**CG31126 BolA-like protein DDB_G0274169, Drosophila melanogaster**

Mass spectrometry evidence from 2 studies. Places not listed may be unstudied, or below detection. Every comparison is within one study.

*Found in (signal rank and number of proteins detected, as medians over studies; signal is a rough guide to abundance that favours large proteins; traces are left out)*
• S2R+ cells	#1800 of 4200 (1 study)
• whole body	#2100 of 3100 (1 study)

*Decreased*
• Fl(2)d knockdown vs lacZ control knockdown [Drosophila S2R+ cells]: 1.6x (n=4)